== Very long chain fatty acid elongase 3 (Elovl3), Mus musculus ==

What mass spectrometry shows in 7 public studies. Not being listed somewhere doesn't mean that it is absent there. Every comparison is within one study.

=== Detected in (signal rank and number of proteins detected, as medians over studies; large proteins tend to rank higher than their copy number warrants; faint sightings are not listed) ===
- liver — #3500 of 5800 (6 studies, 2400 to 5900)

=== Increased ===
- cold (5 °C) vs thermoneutral (30 °C), 3 weeks [subcutaneous white adipose tissue of male C57BL/6J mice]: quantified only in sWAT cold (n=5)

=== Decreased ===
- advanced NASH (fibrotic) vs normal [liver of mice]: 3.6× (n=8)
- C26 tumour-bearing cachexia vs PBS control, both vehicle-treated [liver of adult male CD2F1 mice]: quantified only in healthy vehicle (n=4)